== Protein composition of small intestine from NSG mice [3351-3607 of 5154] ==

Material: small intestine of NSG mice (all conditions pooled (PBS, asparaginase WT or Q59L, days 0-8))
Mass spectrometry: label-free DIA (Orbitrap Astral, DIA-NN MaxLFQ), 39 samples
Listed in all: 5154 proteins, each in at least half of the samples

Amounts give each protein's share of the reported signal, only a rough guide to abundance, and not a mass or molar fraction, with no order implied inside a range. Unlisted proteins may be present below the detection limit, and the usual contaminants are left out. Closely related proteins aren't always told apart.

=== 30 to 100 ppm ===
Aak1 (AP2-associated protein kinase 1); Abcb7 (Iron-sulfur clusters transporter ABCB7, mitochondrial); Adap1 (ArfGAP with dual PH domains 1); Aif1 (Allograft inflammatory factor 1); Akt1 (RAC-alpha serine/threonine-protein kinase); Ankhd1 (Ankyrin repeat and KH domain containing 1); Appl2 (DCC-interacting protein 13-beta); Arglu1 (Arginine and glutamate-rich protein 1); Arhgap18 (Rho GTPase-activating protein 18); Arid1b (AT-rich interactive domain-containing protein 1B); Armc1 (Armadillo repeat-containing protein 1); Armc8 (Armadillo repeat-containing protein 8); Atp6v1h (V-type proton ATPase subunit H); Atxn10 (Ataxin-10); Bicd2 (Protein bicaudal D homolog 2); Bmp2k (BMP-2-inducible protein kinase).
Brox (BRO1 domain-containing protein BROX); Btf3l4 (Transcription factor BTF3 homolog 4); C1qa (Complement C1q subcomponent subunit A); C1qb (Complement C1q subcomponent subunit B); C2cd2l (Phospholipid transfer protein C2CD2L); Cant1 (Soluble calcium-activated nucleotidase 1); Cbll1 (E3 ubiquitin-protein ligase Hakai); Cc2d1a (Coiled-coil and C2 domain-containing protein 1A); Ccdc186 (Coiled-coil domain-containing protein 186); Ccdc43 (Coiled-coil domain-containing protein 43); Ccdc9 (Coiled-coil domain-containing protein 9); Cd9 (CD9 antigen); Cdc16 (Cell division cycle protein 16 homolog); Cdc42bpg (Serine/threonine-protein kinase MRCK gamma); Cep170b (Centrosomal protein of 170 kDa protein B); Chl1 (Neural cell adhesion molecule L1-like protein).
Chmp2a (Charged multivesicular body protein 2a); Ciao3 (Cytosolic iron-sulfur assembly component 3); Clasp1 (CLIP-associating protein 1); Clptm1 (Putative lipid scramblase CLPTM1); Clptm1l (Lipid scramblase CLPTM1L); Cog2 (Conserved oligomeric Golgi complex subunit 2); Cog3 (Conserved oligomeric Golgi complex subunit 3); Commd1 (COMM domain-containing protein 1); Commd10 (COMM domain-containing protein 10); Commd2 (COMM domain-containing protein 2); Commd5 (COMM domain-containing protein 5); Cr1l (Complement component receptor 1-like protein); Cstf2t (Cleavage stimulation factor subunit 2 tau variant); Ctr9 (RNA polymerase-associated protein CTR9 homolog); Cyp4b1 (Cytochrome P450 4B1); Dapk2 (Death-associated protein kinase 2).
Dars2 (Aspartate--tRNA ligase, mitochondrial); Ddx47 (Probable ATP-dependent RNA helicase DDX47); Dennd10 (DENN domain-containing protein 10); Dennd1b (DENN domain-containing protein 1B); Dennd4c (DENN domain-containing protein 4C); Dhodh (Dihydroorotate dehydrogenase (quinone), mitochondrial); Dhrsx (Polyprenol dehydrogenase); Dlgap4 (Disks large-associated protein 4); Dnph1 (5-hydroxymethyl-dUMP N-hydrolase); Dock11 (Dedicator of cytokinesis protein 11); Dock2 (Dedicator of cytokinesis protein 2); Dock5 (Dedicator of cytokinesis protein 5); Dock7 (Dedicator of cytokinesis protein 7); Dock9 (Dedicator of cytokinesis protein 9); Dph7 (Diphthine methyltransferase); Dpysl5 (Dihydropyrimidinase-related protein 5).
Eed (Polycomb protein EED); Egfr (Epidermal growth factor receptor); Eif2b2 (Translation initiation factor eIF2B subunit beta); Elp1 (Elongator complex protein 1); Eno2 (Gamma-enolase); Ep300 (Histone acetyltransferase p300); Epb41l1 (Band 4.1-like protein 1); Ergic1 (Endoplasmic reticulum-Golgi intermediate compartment protein 1); Ess2 (Splicing factor ESS-2 homolog); Etv6 (Transcription factor ETV6); Exosc10 (Exosome complex component 10); Exosc9 (Exosome complex component RRP45); Fam50a (Protein FAM50A); Farp1 (FERM, ARHGEF and pleckstrin domain-containing protein 1); Fbxo22 (F-box only protein 22); Fcsk (L-fucose kinase).
Fdxr (NADPH:adrenodoxin oxidoreductase, mitochondrial); Fen1 (Flap endonuclease 1); Fhit (Bis(5'-adenosyl)-triphosphatase); Fhod1 (FH1/FH2 domain-containing protein 1); Fitm2 (Acyl-coenzyme A diphosphatase FITM2); Flot1 (Flotillin-1); Fnbp4 (Formin-binding protein 4); Fto (Alpha-ketoglutarate-dependent dioxygenase FTO); Fubp3 (Far upstream element (FUSE) binding protein 3); Gcc1 (GRIP and coiled-coil domain-containing protein 1); Gfap (Glial fibrillary acidic protein); Gfm2 (Ribosome-releasing factor 2, mitochondrial); Gpatch11 (G patch domain-containing protein 11); Gpatch8 (G patch domain-containing protein 8); Gprin3 (G protein-regulated inducer of neurite outgrowth 3); Gtpbp1 (GTP-binding protein 1).
Heatr5a (HEAT repeat-containing protein 5A); Helz2 (3'-5' exoribonuclease HELZ2); Hnf1a (Hepatocyte nuclear factor 1-alpha); Hook3 (Protein Hook homolog 3); Hspb6 (Heat shock protein beta-6); Hspb8 (Heat shock protein beta-8); Htra2 (Serine protease HTRA2, mitochondrial); Hykk (Hydroxylysine kinase); Inpp5b (Type II inositol 1,4,5-trisphosphate 5-phosphatase); Irf2bp1 (Interferon regulatory factor 2-binding protein 1); Itch (E3 ubiquitin-protein ligase Itchy); Itgav (Integrin alpha-V); Kalrn (Kalirin); Kank3 (KN motif and ankyrin repeat domain-containing protein 3); Kctd17 (Potassium channel tetramerisation domain containing 17); Kdm3b (Lysine-specific demethylase 3B).
Khk (Ketohexokinase); Kif11 (Kinesin-like protein KIF11); Kif3b (Kinesin-like protein KIF3B); Klf5 (Krueppel-like factor 5); Ksr1 (Kinase suppressor of Ras 1); Kyat3 (Kynurenine--oxoglutarate transaminase 3); Lama2 (Laminin subunit alpha-2); Leo1 (RNA polymerase-associated protein LEO1); Lmcd1 (LIM and cysteine-rich domains protein 1); Lrrc1 (Leucine-rich repeat-containing protein 1); Lrrc8c (Volume-regulated anion channel subunit LRRC8C); Man1a2 (Mannosyl-oligosaccharide 1,2-alpha-mannosidase IB); Man1b1 (Endoplasmic reticulum mannosyl-oligosaccharide 1,2-alpha-mannosidase); Mapkapk2 (MAP kinase-activated protein kinase 2); Marchf5 (E3 ubiquitin-protein ligase MARCHF5); Mark3 (MAP/microtubule affinity-regulating kinase 3).
Mbd2 (Methyl-CpG-binding domain protein 2); Mepce (7SK snRNA methylphosphate capping enzyme); Mettl14 (N(6)-adenosine-methyltransferase non-catalytic subunit METTL14); Mfsd6 (Major facilitator superfamily domain-containing protein 6); Mpp7 (MAGUK p55 subfamily member 7); Mrpl55 (Large ribosomal subunit protein mL55); Mrps35 (Small ribosomal subunit protein mS35); Msi2 (RNA-binding protein Musashi homolog 2); Mta1 (Metastasis-associated protein MTA1); Mtmr12 (Myotubularin-related protein 12); Mtrex (Exosome RNA helicase MTR4); Naalad2 (N-acetylated-alpha-linked acidic dipeptidase 2); Ndufb1 (NADH dehydrogenase [ubiquinone] 1 beta subcomplex subunit 1); Nenf (Neudesin); Nfix (Nuclear factor 1 X-type); Noa1 (Nitric oxide-associated protein 1).
Noc2l (Nucleolar complex protein 2 homolog); Nr3c1 (Glucocorticoid receptor); Nrp2 (Neuropilin-2); Nt5c2 (Cytosolic purine 5'-nucleotidase); Nudt7 (Peroxisomal coenzyme A diphosphatase NUDT7); Nup188 (Nucleoporin NUP188); Nxf1 (Nuclear RNA export factor 1); Optn (Optineurin); Oxsm (3-oxoacyl-[acyl-carrier-protein] synthase, mitochondrial); Pafah1b3 (Platelet-activating factor acetylhydrolase IB subunit alpha1); Pafah2 (Platelet-activating factor acetylhydrolase 2, cytoplasmic); Pars2 (Probable proline--tRNA ligase, mitochondrial); Pdk1 ([Pyruvate dehydrogenase (acetyl-transferring)] kinase isozyme 1, mitochondrial); Pdzd8 (PDZ domain-containing protein 8); Pecam1 (Platelet endothelial cell adhesion molecule); Pex14 (Peroxisomal membrane protein PEX14).
Pex3 (Peroxisomal biogenesis factor 3); Pfkfb4 (6-phosphofructo-2-kinase/fructose-2,6-bisphosphatase 4); Phldb1 (Pleckstrin homology-like domain family B member 1); Phykpl (5-phosphohydroxy-L-lysine phospho-lyase); Pik3r1 (Phosphatidylinositol 3-kinase regulatory subunit alpha); Plcl2 (Inactive phospholipase C-like protein 2); Plin1 (Perilipin-1); Podxl (Podocalyxin); Poldip3 (Polymerase delta-interacting protein 3); Polr2c (DNA-directed RNA polymerase II subunit RPB3); Ppcs (Phosphopantothenate--cysteine ligase); Ppie (Peptidyl-prolyl cis-trans isomerase E); Ppil4 (Peptidyl-prolyl cis-trans isomerase-like 4); Prpf38a (Pre-mRNA-splicing factor 38A); Prpf38b (Pre-mRNA-splicing factor 38B); Psen1 (Presenilin-1).
Psmb6 (Proteasome subunit beta type-6); Psmg4 (Proteasome assembly chaperone 4); Pum3 (Pumilio homolog 3); Pxn (Paxillin); Q91Z58 (Uncharacterized protein C6orf132 homolog); Rab19 (Ras-related protein Rab-19); Rabggtb (Geranylgeranyl transferase type-2 subunit beta); Rasa1 (Ras GTPase-activating protein 1); Rbm15 (RNA-binding protein 15); Rcbtb1 (RCC1 and BTB domain-containing protein 1); Rcn2 (Reticulocalbin-2); Recql (ATP-dependent DNA helicase Q1); Rela (Transcription factor p65); Renbp (N-acylglucosamine 2-epimerase); Rheb (GTP-binding protein Rheb); Rnf181 (E3 ubiquitin-protein ligase RNF181).
Rnf40 (E3 ubiquitin-protein ligase BRE1B); Rngtt (mRNA-capping enzyme); Rnmt (mRNA cap guanine-N(7) methyltransferase); Rpa2 (Replication protein A 32 kDa subunit); Rpl8 (Large ribosomal subunit protein uL2); Rprd2 (Regulation of nuclear pre-mRNA domain-containing protein 2); Scfd2 (Sec1 family domain-containing protein 2); Sco1 (Protein SCO1 homolog, mitochondrial); Scrn3 (Secernin-3); Serpinf1 (Pigment epithelium-derived factor); Sh3kbp1 (SH3 domain-containing kinase-binding protein 1); Shroom2 (Protein Shroom2); Sipa1l3 (Signal-induced proliferation-associated 1-like protein 3); Slc23a2 (Solute carrier family 23 member 2); Slc7a5 (Large neutral amino acids transporter small subunit 1); Slc9a3 (Sodium/hydrogen exchanger 3).
Smad1 (Mothers against decapentaplegic homolog 1); Smpd3 (Sphingomyelin phosphodiesterase 3); Snrpf (Small nuclear ribonucleoprotein F); Snx17 (Sorting nexin-17); Specc1 (Cytospin-B); Spg7 (Mitochondrial inner membrane m-AAA protease component paraplegin); Sptb (Spectrin beta chain, erythrocytic); Srfbp1 (Serum response factor-binding protein 1); Ss18 (Protein SSXT); Stag1 (Cohesin subunit SA-1); Stambp (STAM-binding protein); Stard5 (StAR-related lipid transfer protein 5); Strn3 (Striatin-3); Surf6 (Surfeit locus protein 6); Synrg (Synergin gamma); Tamm41 (Phosphatidate cytidylyltransferase, mitochondrial).
Tbl1xr1 (F-box-like/WD repeat-containing protein TBL1XR1); Tinag (Tubulointerstitial nephritis antigen-like); Tinagl1 (Tubulointerstitial nephritis antigen-like); Tmem30a (Cell cycle control protein 50A); Tmem41b (Transmembrane protein 41B); Tmx3 (Protein disulfide-isomerase TMX3); Tmx4 (Thioredoxin-related transmembrane protein 4); Tnfaip8l2 (Tumor necrosis factor alpha-induced protein 8-like protein 2); Trip12 (E3 ubiquitin-protein ligase TRIP12); Trip4 (Activating signal cointegrator 1); Tsc22d3 (TSC22 domain family protein 3); Tubal3 (Tubulin alpha chain-like 3); Tut7 (Terminal uridylyltransferase 7); Ubac2 (Ubiquitin-associated domain-containing protein 2); Ube2o ((E3-independent) E2 ubiquitin-conjugating enzyme UBE2O); Ube4b (Ubiquitin conjugation factor E4 B).
Ubfd1 (Ubiquitin domain-containing protein UBFD1); Ubl3 (Ubiquitin-like protein 3); Ublcp1 (Ubiquitin-like domain-containing CTD phosphatase 1); Ubqln4 (Ubiquilin-4); Uck1 (Uridine-cytidine kinase 1); Uros (Uroporphyrinogen-III synthase); Usp19 (Ubiquitin carboxyl-terminal hydrolase 19); Usp24 (Ubiquitin carboxyl-terminal hydrolase 24); Usp31 (ubiquitinyl hydrolase 1); Vps13d (Vacuolar protein sorting 13D); Vps4a (Vacuolar protein sorting-associated protein 4A); Wdr37 (WD repeat-containing protein 37); Zbtb7a (Zinc finger and BTB domain-containing protein 7A); Zdhhc5 (Palmitoyltransferase ZDHHC5); Zhx3 (Zinc fingers and homeoboxes protein 3); Zmynd8 (Zinc finger, MYND-type containing 8).
Znf326 (DBIRD complex subunit ZNF326).